## aldh18a1 (Delta-1-pyrroline-5-carboxylate synthase) in Danio rerio

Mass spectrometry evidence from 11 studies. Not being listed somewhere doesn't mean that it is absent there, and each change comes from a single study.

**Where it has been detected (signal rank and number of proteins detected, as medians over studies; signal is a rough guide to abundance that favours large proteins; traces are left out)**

embryo: #280 of 2700 (4 studies, 35 to 1000)
PAC2 cells: #540 of 6400 (1 study)
larva: #350 of 1300 (1 study)
endothelial cells: #610 of 2000 (1 study)
sperm: #990 of 4700 (1 study)
liver: #1200 of 5200 (1 study)
larval trunk: #1300 of 5700 (1 study)
atrium: #1600 of 5300 (1 study)
ventricle: #1600 of 5000 (1 study)